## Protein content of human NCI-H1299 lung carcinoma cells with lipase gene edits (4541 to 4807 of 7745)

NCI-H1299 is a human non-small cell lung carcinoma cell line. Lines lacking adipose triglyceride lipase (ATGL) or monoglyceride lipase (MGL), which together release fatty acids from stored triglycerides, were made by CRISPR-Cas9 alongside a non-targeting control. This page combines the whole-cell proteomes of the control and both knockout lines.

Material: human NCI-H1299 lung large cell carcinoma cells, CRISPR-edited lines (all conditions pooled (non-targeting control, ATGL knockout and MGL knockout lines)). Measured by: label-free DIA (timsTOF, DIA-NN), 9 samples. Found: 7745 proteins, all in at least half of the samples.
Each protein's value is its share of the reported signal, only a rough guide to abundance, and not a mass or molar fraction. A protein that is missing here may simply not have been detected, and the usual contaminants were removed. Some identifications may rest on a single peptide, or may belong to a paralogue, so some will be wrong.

| rank | gene name | description | abundance (ppm) |
| --- | --- | --- | --- |
| 4541 | TOM1 | Target of Myb1 membrane trafficking protein | 21 |
| 4542 | ABHD12 | Lysophosphatidylserine lipase ABHD12 | 21 |
| 4543 | ISCA1 | Iron-sulfur cluster assembly 1 homolog, mitochondrial | 21 |
| 4544 | TRAPPC2/TRAPPC2B | Trafficking protein particle complex subunit 2 | 21 |
| 4545 | ASB3 | Ankyrin repeat and SOCS box protein 3 | 21 |
| 4546 | GOLT1B | Vesicle transport protein GOT1B | 21 |
| 4547 | NFKBIE | NF-kappa-B inhibitor epsilon | 21 |
| 4548 | XPO6 | Exportin-6 | 21 |
| 4549 | ARIH1 | E3 ubiquitin-protein ligase ARIH1 | 21 |
| 4550 | PPP1R35 | Protein phosphatase 1 regulatory subunit 35 | 21 |
| 4551 | SLC35F2 | Solute carrier family 35 member F2 | 21 |
| 4552 | ESS2 | Splicing factor ESS-2 homolog | 21 |
| 4553 | MAP3K20 | Mitogen-activated protein kinase kinase kinase 20 | 21 |
| 4554 | TXN2 | Thioredoxin, mitochondrial | 21 |
| 4555 | PRPF39 | Pre-mRNA-processing factor 39 | 21 |
| 4556 | GRIPAP1 | GRIP1-associated protein 1 | 21 |
| 4557 | RPIA | Ribose-5-phosphate isomerase | 21 |
| 4558 | GOLGA4 | Golgin subfamily A member 4 | 21 |
| 4559 | TEAD1 | Transcriptional enhancer factor TEF-1 | 21 |
| 4560 | CHST14 | Carbohydrate sulfotransferase 14 | 21 |
| 4561 | WDFY1 | WD repeat and FYVE domain-containing protein 1 | 21 |
| 4562 | UGCG | Ceramide glucosyltransferase | 21 |
| 4563 | ARIH2 | E3 ubiquitin-protein ligase ARIH2 | 21 |
| 4564 | TDRKH | Tudor and KH domain-containing protein | 21 |
| 4565 | CAAP1 | Caspase activity and apoptosis inhibitor 1 | 21 |
| 4566 | LRRC8A | Volume-regulated anion channel subunit LRRC8A | 21 |
| 4567 | ICAM1 | Intercellular adhesion molecule 1 | 21 |
| 4568 | PSMB9 | Proteasome subunit beta type-9 | 21 |
| 4569 | KLHL18 | Kelch-like protein 18 | 21 |
| 4570 | FOXK2 | Forkhead box protein K2 | 21 |
| 4571 | CHTF18 | Chromosome transmission fidelity protein 18 homolog | 21 |
| 4572 | PYCR3 | Pyrroline-5-carboxylate reductase 3 | 21 |
| 4573 | ZFP91 | E3 ubiquitin-protein ligase ZFP91 | 21 |
| 4574 | MAN1B1 | Endoplasmic reticulum mannosyl-oligosaccharide 1,2-alpha-mannosidase | 21 |
| 4575 | RAB28 | Ras-related protein Rab-28 | 21 |
| 4576 | LHPP | Phospholysine phosphohistidine inorganic pyrophosphate phosphatase | 21 |
| 4577 | CENPI | Centromere protein I | 21 |
| 4578 | SELENOH | Selenoprotein H | 21 |
| 4579 | RAF1 | RAF proto-oncogene serine/threonine-protein kinase | 21 |
| 4580 | NOL8 | Nucleolar protein 8 | 21 |
| 4581 | CDYL | Chromodomain Y-like protein | 21 |
| 4582 | WBP4 | WW domain-binding protein 4 | 21 |
| 4583 | ZGPAT | Zinc finger CCCH-type with G patch domain-containing protein | 21 |
| 4584 | MTX3 | Metaxin-3 | 21 |
| 4585 | LMF2 | Lipase maturation factor 2 | 21 |
| 4586 | KBTBD2 | Kelch repeat and BTB domain-containing protein 2 | 21 |
| 4587 | INTS7 | Integrator complex subunit 7 | 21 |
| 4588 | CENPE | Centromere-associated protein E | 21 |
| 4589 | ALG3 | Dol-P-Man:Man(5)GlcNAc(2)-PP-Dol alpha-1,3-mannosyltransferase | 21 |
| 4590 | TMEM68 | DGAT1/2-independent enzyme synthesizing storage lipids | 21 |
| 4591 | KANK2 | KN motif and ankyrin repeat domain-containing protein 2 | 21 |
| 4592 | QDPR | Dihydropteridine reductase | 21 |
| 4593 | TRIOBP | TRIO and F-actin-binding protein | 21 |
| 4594 | FSD1 | Fibronectin type III and SPRY domain-containing protein 1 | 21 |
| 4595 | GRAMD1A | Protein Aster-A | 21 |
| 4596 | CNOT7 | CCR4-NOT transcription complex subunit 7 | 21 |
| 4597 | ZNF574 | Zinc finger protein 574 | 21 |
| 4598 | ANKRD28 | Serine/threonine-protein phosphatase 6 regulatory ankyrin repeat subunit A | 21 |
| 4599 | RFLNA | Refilin-A | 21 |
| 4600 | KIF15 | Kinesin-like protein KIF15 | 21 |
| 4601 | B3GAT3 | Galactosylgalactosylxylosylprotein 3-beta-glucuronosyltransferase 3 | 21 |
| 4602 | USP4 | Ubiquitin carboxyl-terminal hydrolase 4 | 21 |
| 4603 | DPP7 | Dipeptidyl peptidase 2 | 21 |
| 4604 | SNX30 | Sorting nexin-30 | 21 |
| 4605 | MED22 | Mediator of RNA polymerase II transcription subunit 22 | 21 |
| 4606 | CBR4 | 3-oxoacyl-[acyl-carrier-protein] reductase | 21 |
| 4607 | NFXL1 | NF-X1-type zinc finger protein NFXL1 | 21 |
| 4608 | TLE1 | Transducin-like enhancer protein 1 | 21 |
| 4609 | UBXN6 | UBX domain-containing protein 6 | 21 |
| 4610 | ZKSCAN8 | Zinc finger protein with KRAB and SCAN domains 8 | 21 |
| 4611 | ME3 | NADP-dependent malic enzyme, mitochondrial | 21 |
| 4612 | CCDC71L | Coiled-coil domain-containing protein 71L | 21 |
| 4613 | MYH11 | Myosin-11 | 21 |
| 4614 | NSMCE1 | Non-structural maintenance of chromosomes element 1 homolog | 21 |
| 4615 | TBP | TATA-box-binding protein | 20 |
| 4616 | USP34 | Ubiquitin carboxyl-terminal hydrolase 34 | 20 |
| 4617 | MED8 | Mediator of RNA polymerase II transcription subunit 8 | 20 |
| 4618 | EPM2A | Laforin, isoform 9 | 20 |
| 4619 | TUBGCP3 | Gamma-tubulin complex component 3 | 20 |
| 4620 | RABGAP1L | Rab GTPase-activating protein 1-like | 20 |
| 4621 | TAF8 | Transcription initiation factor TFIID subunit 8 | 20 |
| 4622 | HOXC8 | Homeobox protein Hox-C8 | 20 |
| 4623 | TRIM14 | Tripartite motif-containing protein 14 | 20 |
| 4624 | NCKIPSD | NCK-interacting protein with SH3 domain | 20 |
| 4625 | NCOR1 | Nuclear receptor corepressor 1 | 20 |
| 4626 | APEX2 | DNA-(apurinic or apyrimidinic site) endonuclease 2 | 20 |
| 4627 | MYO5A | Unconventional myosin-Va | 20 |
| 4628 | RHOT1 | Mitochondrial Rho GTPase 1 | 20 |
| 4629 | PYROXD1 | Pyridine nucleotide-disulfide oxidoreductase domain-containing protein 1 | 20 |
| 4630 | VTI1B | Vesicle transport through interaction with t-SNAREs homolog 1B | 20 |
| 4631 | PDIA5 | Protein disulfide-isomerase A5 | 20 |
| 4632 | CHMP6 | Charged multivesicular body protein 6 | 20 |
| 4633 | RABL3 | Rab-like protein 3 | 20 |
| 4634 | TRAF6 | TNF receptor-associated factor 6 | 20 |
| 4635 | PTPMT1 | Phosphatidylglycerophosphatase and protein-tyrosine phosphatase 1 | 20 |
| 4636 | WAC | WW domain-containing adapter protein with coiled-coil | 20 |
| 4637 | LDAH | Lipid droplet-associated hydrolase | 20 |
| 4638 | HAUS6 | HAUS augmin-like complex subunit 6 | 20 |
| 4639 | CDH2 | Cadherin-2 | 20 |
| 4640 | WDHD1 | WD repeat and HMG-box DNA-binding protein 1 | 20 |
| 4641 | ZNF384 | Zinc finger protein 384 | 20 |
| 4642 | DTWD2 | tRNA-uridine aminocarboxypropyltransferase 2 | 20 |
| 4643 | RAD54B | DNA repair and recombination protein RAD54B | 20 |
| 4644 | ACSF3 | Malonate--CoA ligase ACSF3, mitochondrial | 20 |
| 4645 | VIPAS39 | Spermatogenesis-defective protein 39 homolog | 20 |
| 4646 | ALG13 | UDP-N-acetylglucosamine transferase subunit ALG13 | 20 |
| 4647 | ATRX | Transcriptional regulator ATRX | 20 |
| 4648 | IFITM3 | Interferon-induced transmembrane protein 3 | 20 |
| 4649 | CCNA2 | Cyclin-A2 | 20 |
| 4650 | VPS33B | Vacuolar protein sorting-associated protein 33B | 20 |
| 4651 | TMEM184C | Transmembrane protein 184C | 20 |
| 4652 | TYK2 | Non-receptor tyrosine-protein kinase TYK2 | 20 |
| 4653 | NTHL1 | Endonuclease III-like protein 1 | 20 |
| 4654 | KNOP1 | Lysine-rich nucleolar protein 1 | 20 |
| 4655 | CDC42SE2 | CDC42 small effector protein 2 | 20 |
| 4656 | C19orf25 | UPF0449 protein C19orf25 | 20 |
| 4657 | TYW5 | tRNA wybutosine-synthesizing protein 5 | 20 |
| 4658 | TBCEL | Tubulin-specific chaperone cofactor E-like protein | 20 |
| 4659 | ZFYVE1 | Zinc finger FYVE domain-containing protein 1 | 20 |
| 4660 | PACSIN3 | Protein kinase C and casein kinase substrate in neurons protein 3 | 20 |
| 4661 | REL | Proto-oncogene c-Rel | 20 |
| 4662 | KCTD15 | BTB/POZ domain-containing protein KCTD15 | 20 |
| 4663 | BRD3 | Bromodomain-containing protein 3 | 20 |
| 4664 | TNIP1 | TNFAIP3-interacting protein 1 | 20 |
| 4665 | OSBPL1A | Oxysterol-binding protein-related protein 1 | 20 |
| 4666 | SETDB1 | Histone-lysine N-methyltransferase SETDB1 | 20 |
| 4667 | ASB6 | Ankyrin repeat and SOCS box protein 6 | 20 |
| 4668 | FBXO6 | F-box only protein 6 | 20 |
| 4669 | NHSL1 | NHS-like protein 1 | 20 |
| 4670 | RAPGEF6 | Rap guanine nucleotide exchange factor 6 | 20 |
| 4671 | KLHL42 | Kelch-like protein 42 | 20 |
| 4672 | GOLGB1 | Golgin subfamily B member 1 | 20 |
| 4673 | SPATA33 | Spermatogenesis-associated protein 33 | 20 |
| 4674 | IGFBP2 | Insulin-like growth factor-binding protein 2 | 20 |
| 4675 | SORBS3 | Vinexin | 20 |
| 4676 | MDK | Midkine | 20 |
| 4677 | INPP5K | Inositol polyphosphate 5-phosphatase K | 20 |
| 4678 | C6orf47 | Uncharacterized protein C6orf47 | 20 |
| 4679 | FKBPL | FK506-binding protein-like | 20 |
| 4680 | FAM120C | Constitutive coactivator of PPAR-gamma-like protein 2 | 20 |
| 4681 | NUB1 | NEDD8 ultimate buster 1 | 20 |
| 4682 | RIGI | Antiviral innate immune response receptor RIG-I | 20 |
| 4683 | AGA | N(4)-(beta-N-acetylglucosaminyl)-L-asparaginase | 20 |
| 4684 | PCYOX1L | Prenylcysteine oxidase 1-like | 20 |
| 4685 | MAPRE2 | Microtubule-associated protein RP/EB family member 2 | 20 |
| 4686 | SPEN | Msx2-interacting protein | 20 |
| 4687 | INO80C | INO80 complex subunit C | 20 |
| 4688 | POLG2 | DNA polymerase subunit gamma-2 | 20 |
| 4689 | KLHDC4 | Kelch domain-containing protein 4 | 20 |
| 4690 | CSTF2T | Cleavage stimulation factor subunit 2 tau variant | 20 |
| 4691 | SAMD4B | Protein Smaug homolog 2 | 20 |
| 4692 | PPP4R4 | Serine/threonine-protein phosphatase 4 regulatory subunit 4 | 20 |
| 4693 | CCDC167 | Coiled-coil domain-containing protein 167 | 20 |
| 4694 | SRR | Serine racemase | 20 |
| 4695 | NDUFAF5 | Arginine-hydroxylase NDUFAF5, mitochondrial | 20 |
| 4696 | TEAD4 | Transcriptional enhancer factor TEF-3 | 20 |
| 4697 | TMEM245 | Transmembrane protein 245 | 20 |
| 4698 | ALDH2 | Aldehyde dehydrogenase, mitochondrial | 20 |
| 4699 | SDSL | Serine dehydratase-like | 20 |
| 4700 | TAF6L | TAF6-like RNA polymerase II p300/CBP-associated factor-associated factor 65 kDa subunit 6L | 20 |
| 4701 | PNKP | Bifunctional polynucleotide phosphatase/kinase | 20 |
| 4702 | VPS26C | Vacuolar protein sorting-associated protein 26C | 20 |
| 4703 | OSMR | Oncostatin-M-specific receptor subunit beta | 20 |
| 4704 | GPN2 | GPN-loop GTPase 2 | 20 |
| 4705 | APBB2 | Amyloid beta precursor protein binding family B member 2 | 20 |
| 4706 | APOL2 | Apolipoprotein L2 | 20 |
| 4707 | CEP76 | Centrosomal protein of 76 kDa | 20 |
| 4708 | PLEKHF2 | Pleckstrin homology domain-containing family F member 2 | 20 |
| 4709 | DLC1 | Rho GTPase-activating protein 7 | 20 |
| 4710 | APLP2 | Amyloid beta precursor like protein 2 | 20 |
| 4711 | SRGAP2 | SLIT-ROBO Rho GTPase-activating protein 2 | 20 |
| 4712 | NRBF2 | Nuclear receptor-binding factor 2 | 20 |
| 4713 | OIP5 | Protein Mis18-beta | 20 |
| 4714 | DSN1 | Kinetochore-associated protein DSN1 homolog | 20 |
| 4715 | PARD3 | Partitioning defective 3 homolog | 20 |
| 4716 | PIK3C2A | Phosphatidylinositol 4-phosphate 3-kinase C2 domain-containing subunit alpha | 20 |
| 4717 | AGO3 | Protein argonaute-3 | 20 |
| 4718 | PTAR1 | Protein prenyltransferase alpha subunit repeat-containing protein 1 | 20 |
| 4719 | HSCB | Iron-sulfur cluster co-chaperone protein HscB | 20 |
| 4720 | PKIG | cAMP-dependent protein kinase inhibitor gamma | 19 |
| 4721 | IP6K1 | Inositol hexakisphosphate kinase 1 | 19 |
| 4722 | NKAP | NF-kappa-B-activating protein | 19 |
| 4723 | PPOX | Protoporphyrinogen oxidase | 19 |
| 4724 | OS9 | Protein OS-9 | 19 |
| 4725 | USP13 | Ubiquitin carboxyl-terminal hydrolase 13 | 19 |
| 4726 | NAA16 | N-alpha-acetyltransferase 16, NatA auxiliary subunit | 19 |
| 4727 | SORL1 | Sortilin-related receptor | 19 |
| 4728 | RBM6 | RNA-binding protein 6 | 19 |
| 4729 | CPNE2 | Copine-2 | 19 |
| 4730 | FITM2 | Acyl-coenzyme A diphosphatase FITM2 | 19 |
| 4731 | DMAC1 | Distal membrane-arm assembly complex protein 1 | 19 |
| 4732 | TSC22D1 | TSC22 domain family protein 1 | 19 |
| 4733 | EXTL2 | Exostosin-like 2 | 19 |
| 4734 | CUEDC2 | CUE domain-containing protein 2 | 19 |
| 4735 | IPO13 | Importin-13 | 19 |
| 4736 | ZCCHC9 | Zinc finger CCHC domain-containing protein 9 | 19 |
| 4737 | TMTC3 | Protein O-mannosyl-transferase TMTC3 | 19 |
| 4738 | CBX8 | Chromobox protein homolog 8 | 19 |
| 4739 | MAP3K7 | Mitogen-activated protein kinase kinase kinase 7 | 19 |
| 4740 | PRMT7 | Protein arginine N-methyltransferase 7 | 19 |
| 4741 | PMM1 | Phosphomannomutase 1 | 19 |
| 4742 | RIOK3 | Serine/threonine-protein kinase RIO3 | 19 |
| 4743 | RETREG2 | Reticulophagy regulator 2 | 19 |
| 4744 | ZDHHC5 | Palmitoyltransferase ZDHHC5 | 19 |
| 4745 | OSBPL3 | Oxysterol-binding protein-related protein 3 | 19 |
| 4746 | RPS6KA1 | Ribosomal protein S6 kinase alpha-1 | 19 |
| 4747 | SYNE2 | Nesprin-2 | 19 |
| 4748 | EHHADH | Peroxisomal bifunctional enzyme | 19 |
| 4749 | FMC1 | Protein FMC1 homolog | 19 |
| 4750 | ZBTB10 | Zinc finger and BTB domain-containing protein 10 | 19 |
| 4751 | CDKN2AIPNL | CDKN2AIP N-terminal-like protein | 19 |
| 4752 | OPHN1 | Oligophrenin-1 | 19 |
| 4753 | MAIP1 | m-AAA protease-interacting protein 1, mitochondrial | 19 |
| 4754 | ATP6AP1 | V-type proton ATPase subunit S1 | 19 |
| 4755 | HERC5 | E3 ISG15--protein ligase HERC5 | 19 |
| 4756 | PBXIP1 | Pre-B-cell leukemia transcription factor-interacting protein 1 | 19 |
| 4757 | RRAS2 | Ras-related protein R-Ras2 | 19 |
| 4758 | MTFR1L | Mitochondrial fission regulator 1-like | 19 |
| 4759 | STEAP2 | Metalloreductase STEAP2 | 19 |
| 4760 | ADAT3 | Probable inactive tRNA-specific adenosine deaminase-like protein 3 | 19 |
| 4761 | INO80E | INO80 complex subunit E | 19 |
| 4762 | NEK6 | Serine/threonine-protein kinase Nek6 | 19 |
| 4763 | PHLDA2 | Pleckstrin homology-like domain family A member 2 | 19 |
| 4764 | CCM2 | Cerebral cavernous malformations 2 protein | 19 |
| 4765 | DGKE | Diacylglycerol kinase epsilon | 19 |
| 4766 | LCMT2 | tRNA wybutosine-synthesizing protein 4 | 19 |
| 4767 | DDX55 | ATP-dependent RNA helicase DDX55 | 19 |
| 4768 | GTPBP3 | 5-taurinomethyluridine-[tRNA] synthase subunit GTPB3, mitochondrial | 19 |
| 4769 | SIGMAR1 | Sigma non-opioid intracellular receptor 1 | 19 |
| 4770 | HOOK1 | Protein Hook homolog 1 | 19 |
| 4771 | PARP12 | Protein mono-ADP-ribosyltransferase PARP12 | 19 |
| 4772 | DESI1 | Desumoylating isopeptidase 1 | 19 |
| 4773 | COQ5 | 2-methoxy-6-polyprenyl-1,4-benzoquinol methylase, mitochondrial | 19 |
| 4774 | VAV2 | Guanine nucleotide exchange factor VAV2 | 19 |
| 4775 | DHX34 | Probable ATP-dependent RNA helicase DHX34 | 19 |
| 4776 | SRGAP1 | SLIT-ROBO Rho GTPase-activating protein 1 | 19 |
| 4777 | ENOSF1 | Mitochondrial enolase superfamily member 1 | 19 |
| 4778 | SLC12A9 | Solute carrier family 12 member 9 | 19 |
| 4779 | ASMTL | Probable bifunctional dTTP/UTP pyrophosphatase/methyltransferase protein | 19 |
| 4780 | FBXL6 | F-box/LRR-repeat protein 6 | 19 |
| 4781 | MTMR10 | Myotubularin-related protein 10 | 19 |
| 4782 | TMEM160 | Transmembrane protein 160 | 19 |
| 4783 | INTS8 | Integrator complex subunit 8 | 19 |
| 4784 | WDR35 | WD repeat-containing protein 35 | 19 |
| 4785 | ACSF2 | Medium-chain acyl-CoA ligase ACSF2, mitochondrial | 19 |
| 4786 | MELK | Maternal embryonic leucine zipper kinase | 19 |
| 4787 | GSDME | Gasdermin-E | 19 |
| 4788 | MRPL32 | Large ribosomal subunit protein bL32m | 19 |
| 4789 | ADGRG6 | Adhesion G-protein coupled receptor G6 | 19 |
| 4790 | WDR89 | WD repeat-containing protein 89 | 19 |
| 4791 | LENG1 | Leukocyte receptor cluster member 1 | 19 |
| 4792 | ARHGAP45 | Rho GTPase-activating protein 45 | 19 |
| 4793 | XPNPEP3 | Xaa-Pro aminopeptidase 3 | 19 |
| 4794 | HSBP1 | Heat shock factor-binding protein 1 | 19 |
| 4795 | FBXO9 | F-box only protein 9 | 19 |
| 4796 | RALBP1 | RalA-binding protein 1 | 19 |
| 4797 | UBTD1 | Ubiquitin domain-containing protein 1 | 19 |
| 4798 | SAP130 | Histone deacetylase complex subunit SAP130 | 19 |
| 4799 | FARS2 | Phenylalanine--tRNA ligase, mitochondrial | 19 |
| 4800 | ATG13 | Autophagy-related protein 13 | 19 |
| 4801 | KDM5A | Lysine-specific demethylase 5A | 19 |
| 4802 | UEVLD | Ubiquitin-conjugating enzyme E2 variant 3 | 19 |
| 4803 | MAN1A1 | Mannosyl-oligosaccharide 1,2-alpha-mannosidase IA | 19 |
| 4804 | INTS12 | Integrator complex subunit 12 | 19 |
| 4805 | TBCK | TBC domain-containing protein kinase-like protein | 19 |
| 4806 | BAZ2A | Bromodomain adjacent to zinc finger domain protein 2A | 19 |
| 4807 | RUSF1 | RUS family member 1 | 19 |